# Pfkfb3 – 6-phosphofructo-2-kinase/fructose-2,6-biphosphatase 3 in Mus musculus

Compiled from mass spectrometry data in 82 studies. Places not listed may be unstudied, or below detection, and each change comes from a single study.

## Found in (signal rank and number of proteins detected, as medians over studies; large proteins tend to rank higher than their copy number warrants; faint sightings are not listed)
blood myeloid cells [no. 1300 of 6000 (1 study)]
adipose tissue [no. 1700 of 6500 (1 study)]
bone marrow neutrophils [no. 1400 of 3800 (2 studies, 1200 to 1600)]
lymph node T cells [no. 2100 of 7000 (1 study)]
Th2 cells [no. 2200 of 7200 (2 studies, 1300 to 3000)]
B cells [no. 2200 of 6800 (2 studies, 740 to 3600)]
Hoxb8 progenitor cells [no. 1800 of 4800 (1 study)]
testis [no. 2300 of 7200 (3 studies, 2000 to 3200)]
CD4+ T cells [no. 2300 of 7200 (4 studies, 1500 to 3400)]
Hoxb8-derived neutrophils [no. 1800 of 3900 (1 study)]
blood progenitor cells [no. 2900 of 8300 (1 study)]
bone marrow-derived macrophages [no. 2600 of 6200 (3 studies, 2200 to 3500)]
lung neutrophils [no. 2100 of 4000 (2 studies, 1800 to 2400)]
thymus [no. 3000 of 8000 (1 study)]
spleen B cells [no. 2700 of 5900 (2 studies, 2600 to 2900)]
hematopoietic progenitor cells [no. 2900 of 6600 (1 study)]
thoracic aorta [no. 3300 of 7900 (1 study)]
pre-B cells [no. 2100 of 3100 (1 study)]
synovial fluid cells [no. 2100 of 3100 (1 study)]
blood basophils [no. 2300 of 3700 (1 study)]
gonadal adipose tissue [no. 3000 of 6400 (1 study)]
lung fibroblasts [no. 3200 of 7100 (1 study)]
CD8+ T cells [no. 3300 of 6900 (6 studies, 2500 to 4500)]
bone marrow [no. 3400 of 7600 (2 studies, 3100 to 3800)]
MIN6 cells [no. 3600 of 8300 (1 study)]
activated B cells [no. 3500 of 7800 (2 studies, 3300 to 3700)]
T cells [no. 2800 of 5100 (2 studies, 1900 to 3700)]
liver sinusoidal endothelial cells [no. 3200 of 6500 (1 study)]
bone marrow inflammatory monocytes [no. 3300 of 6700 (1 study)]
subcutaneous white adipose tissue [no. 3200 of 6100 (1 study)]
AML cells [no. 3100 of 5600 (1 study)]
N9 microglia [no. 3300 of 6300 (1 study)]
marginal zone B cells [no. 3000 of 4900 (1 study)]
splenic marginal zone B cells [no. 3000 of 4900 (1 study)]
preosteoclasts [no. 3200 of 5600 (1 study)]
bone marrow monocytes [no. 2800 of 4100 (1 study)]
naive CD8+ T cells [no. 3000 of 4700 (2 studies, 2800 to 3200)]
gonadal white adipocytes [no. 3900 of 7600 (1 study)]
cortical astrocytes [no. 3600 of 6500 (1 study)]
mast cells [no. 3600 of 6600 (1 study)]
Th17 cells [no. 3500 of 6000 (1 study)]
cytotoxic T cells [no. 3700 of 6700 (2 studies, 3300 to 4100)]
forearm bone [no. 3800 of 6400 (1 study)]
hepatocytes [no. 4100 of 7700 (2 studies, 2900 to 5400)]
Ba/F3 cells [no. 3600 of 5700 (1 study)]
IMG microglial cells [no. 4300 of 7800 (2 studies, 3600 to 5000)]
cultured microglia [no. 4100 of 7000 (1 study)]
femur [no. 3900 of 6200 (1 study)]
pelvis [no. 3900 of 6100 (1 study)]
BV-2 cells [no. 4600 of 8100 (1 study)]
microglia [no. 4200 of 6600 (2 studies, 4200 to 4300)]
liver [no. 4900 of 8600 (5 studies, 4800 to 6100)]
MH22a cells [no. 4200 of 6300 (1 study)]
NSC-34 cells [no. 4200 of 6300 (1 study)]
somites [no. 4800 of 7500 (1 study)]
ML-1 cells [no. 4700 of 7000 (1 study)]
spleen [no. 4800 of 7400 (4 studies, 3700 to 5500)]
posterior presomitic mesoderm [no. 4800 of 7400 (1 study)]
embryonic fibroblasts [no. 5600 of 9000 (1 study)]
lung [no. 6400 of 9700 (1 study)]
kidney [no. 7200 of 11000 (1 study)]

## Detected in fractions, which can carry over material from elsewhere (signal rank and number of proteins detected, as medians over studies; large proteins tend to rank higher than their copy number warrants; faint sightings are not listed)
embryonic stem cells, chromatin [no. 2200 of 7900 (1 study)]

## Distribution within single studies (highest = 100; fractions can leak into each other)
skeletal muscle 100, gonadal adipose tissue 82, bone marrow 76, subcutaneous white adipose tissue 76, down to lung 25

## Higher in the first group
anti-IgM (40 h) vs naive, in B cells purified from lymph nodes of adult C57BL/6 mice: 1.8× (n=3)
anti-IgM + anti-CD40 (40 h) vs naive, in B cells purified from lymph nodes of adult C57BL/6 mice: 1.5× (n=3)
anti-IgM + anti-CD40 + IL-4 (40 h) vs naive, in B cells purified from lymph nodes of adult C57BL/6 mice: 1.7× (n=3)
anti-IgM + IL-4 (40 h) vs naive, in B cells purified from lymph nodes of adult C57BL/6 mice: 2.1× (n=3)
LPS (24 h) vs untreated, in wild type cells, in immortalized adult-derived mouse microglial (IMG) cells: 1.8× (n=3)
LPS (24 h) vs untreated, in Kdm5b knockout cells, in immortalized adult-derived mouse microglial (IMG) cells: 1.6× (n=3)
450 mOsm/l medium vs 350 mOsm/l control, both at 37 °C, in quiescent primary lung fibroblasts from mice, grown to confluence in culture: 2.7× (n=2)
LPS (100 ng/ml, 24 h) vs untrained, in macrophages differentiated in culture from mouse Hoxb8 progenitors with M-CSF: 2× (n=4)
postnatal day 5 vs day 2, in oocytes isolated from mouse ovaries: 3.2× (n=6)
4 weeks vs 1 week of age, in spleen of C57BL/6J mice: 2× (n=10)

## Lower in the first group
TLR9 ligand added vs none, in wild-type B cells stimulated with anti-IgM and anti-CD40, in splenic CD23+ B cells from mice, purified and stimulated in vitro: 1.6× (n=4)
TLR9 ligand added vs none, in Rock1 knockout B cells stimulated with anti-IgM and anti-CD40, in splenic CD23+ B cells from mice, purified and stimulated in vitro: 1.6× (n=4)
high-fat diet vs normal chow diet, in interscapular brown adipose tissue of mice: 1.5× (n=4)
Usp30 knockout vs wild type, IL-2 maintained, in in vitro activated cytotoxic T lymphocytes from mouse, maintained in IL-2: 1.5× (n=4)
Usp30 knockout vs wild type, both restimulated with anti-CD3 for 4.5 h plus cycloheximide, in in vitro activated cytotoxic T lymphocytes from mouse, maintained in IL-2: 1.5× (n=4)
CYLD-deficient vs wild-type, day 4 of reprogramming, in mouse embryonic fibroblasts and early iPSC colonies during reprogramming with Yamanaka factors: 1.5× (n=3)
CDAHFD vs regular chow, in liver of mice: 1.7× (n=6)
postnatal day 15 vs day 10, in oocytes isolated from mouse ovaries: quantified only in P10 (n=6)

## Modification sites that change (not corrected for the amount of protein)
S453 phosphorylation (V9GWY6): JAK2 V617F vs wild-type JAK2, both untreated, in mouse Ba/F3 pro-B cells expressing JAK2: 2× higher (n=4)
S453 phosphorylation (V9GWY6): EPO vs untreated, wild-type JAK2, in mouse Ba/F3 pro-B cells expressing JAK2: 3.7× higher (n=4)
S453 phosphorylation (V9GWY6): ruxolitinib and EPO vs EPO alone, wild-type JAK2, in mouse Ba/F3 pro-B cells expressing JAK2: 8.4× lower (n=4)
S459 phosphorylation (V9GWY6): EPO vs untreated, wild-type JAK2, in mouse Ba/F3 pro-B cells expressing JAK2: 3.8× higher (n=4)
S459 phosphorylation (V9GWY6): ruxolitinib and EPO vs EPO alone, wild-type JAK2, in mouse Ba/F3 pro-B cells expressing JAK2: 7.2× lower (n=4)
S461 phosphorylation (A2AUP3): BCNU and auranofin (2 h) vs untreated, both stimulated with insulin, in 3T3-L1 adipocytes differentiated in culture from fibroblasts: 1.8× higher (n=4)
S461 phosphorylation (A2AUP3): insulin stimulation vs no insulin, both untreated, in 3T3-L1 adipocytes differentiated in culture from fibroblasts: 7.7× higher (n=4)
S461 phosphorylation (A2AUP3): 450 mOsm/l medium vs 350 mOsm/l control, both at 37 °C, in quiescent primary lung fibroblasts from mice, grown to confluence in culture: 3.6× higher (n=2)
S461 phosphorylation (A2AUP3): 32 °C vs 37 °C, both in 350 mOsm/l medium, in quiescent primary lung fibroblasts from mice, grown to confluence in culture: 1.4× lower (n=2)
S467 phosphorylation (A2AUP3): BCNU and auranofin (2 h) vs untreated, both stimulated with insulin, in 3T3-L1 adipocytes differentiated in culture from fibroblasts: 1.9× higher (n=4)
S467 phosphorylation (A2AUP3): insulin stimulation vs no insulin, both untreated, in 3T3-L1 adipocytes differentiated in culture from fibroblasts: quantified only in control insulin (n=4)
S478 phosphorylation (A2AUP3): insulin stimulation vs no insulin, both untreated, in 3T3-L1 adipocytes differentiated in culture from fibroblasts: quantified only in control insulin (n=4)
S478 phosphorylation (A2AUP3): 450 mOsm/l medium vs 350 mOsm/l control, both at 37 °C, in quiescent primary lung fibroblasts from mice, grown to confluence in culture: 3.2× higher (n=2)
S478 phosphorylation (A2AUP3): 32 °C vs 37 °C, both in 350 mOsm/l medium, in quiescent primary lung fibroblasts from mice, grown to confluence in culture: 2× lower (n=2)
S490 phosphorylation (A7UAK5): chronic insulin vs untreated, both insulin-stimulated, in mouse 3T3-L1 adipocytes differentiated in culture: 2.6× lower (n=4)
S490 phosphorylation (A7UAK5): dexamethasone vs untreated, both insulin-stimulated, in mouse 3T3-L1 adipocytes differentiated in culture: 1.5× lower (n=4)
S490 phosphorylation (A7UAK5): TNF vs untreated, both insulin-stimulated, in mouse 3T3-L1 adipocytes differentiated in culture: 1.6× lower (n=4)
S490 phosphorylation (A7UAK5): dexamethasone vs untreated, both unstimulated, in mouse 3T3-L1 adipocytes differentiated in culture: 2.1× lower (n=4)
S490 phosphorylation (A7UAK5): TNF vs untreated, both unstimulated, in mouse 3T3-L1 adipocytes differentiated in culture: 2× lower (n=4)
S496 phosphorylation (A7UAK5): insulin (100 nM, 10 min) vs no insulin, in control cells, in mouse 3T3-L1 adipocytes differentiated in culture: 8.2× higher (n=6)
S496 phosphorylation (A7UAK5): insulin (100 nM, 10 min) vs no insulin, in MPQ-treated cells, in mouse 3T3-L1 adipocytes differentiated in culture: 6.4× higher (n=4)
S496 phosphorylation (A7UAK5): insulin (100 nM, 10 min) vs no insulin, in antimycin A-treated cells, in mouse 3T3-L1 adipocytes differentiated in culture: 18× higher (n=4)
S496 phosphorylation (A7UAK5): chronic insulin vs untreated, both insulin-stimulated, in mouse 3T3-L1 adipocytes differentiated in culture: 21× lower (n=4); this study has 3 more such comparisons
S507 phosphorylation (A7UAK5): insulin (100 nM, 10 min) vs no insulin, in control cells, in mouse 3T3-L1 adipocytes differentiated in culture: 12× higher (n=6)
S507 phosphorylation (A7UAK5): insulin (100 nM, 10 min) vs no insulin, in TNF-treated cells, in mouse 3T3-L1 adipocytes differentiated in culture: 32× higher (n=4)
S507 phosphorylation (A7UAK5): insulin (100 nM, 10 min) vs no insulin, in MPQ-treated cells, in mouse 3T3-L1 adipocytes differentiated in culture: 9.7× higher (n=4)
S507 phosphorylation (A7UAK5): insulin (100 nM, 10 min) vs no insulin, in antimycin A-treated cells, in mouse 3T3-L1 adipocytes differentiated in culture: 14× higher (n=4); this study has 3 more such comparisons
S507 phosphorylation (A7UAK5): 4OHT induction of cRAF-ErT2 (2 h) vs non-induced, both with DMSO, in Erk1-knockout, Erk2-null mouse embryonic stem cells expressing analogue-sensitive Erk2 Q103A and inducible cRAF-ErT2: 4.8× higher (n=3)
S507 phosphorylation (A7UAK5): 1-NM-PP1 vs DMSO pretreatment, both with 4OHT induction, in Erk1-knockout, Erk2-null mouse embryonic stem cells expressing analogue-sensitive Erk2 Q103A and inducible cRAF-ErT2: 3.5× lower (n=3)
T471 phosphorylation (A2AUP3): 450 mOsm/l medium vs 350 mOsm/l control, both at 37 °C, in quiescent primary lung fibroblasts from mice, grown to confluence in culture: 2.6× higher (n=2)
T471 phosphorylation (A2AUP3): 32 °C vs 37 °C, both in 350 mOsm/l medium, in quiescent primary lung fibroblasts from mice, grown to confluence in culture: 1.6× lower (n=2)
T492 phosphorylation (A7UAK5): insulin (100 nM, 10 min) vs no insulin, in antimycin A-treated cells, in mouse 3T3-L1 adipocytes differentiated in culture: 21× higher (n=4)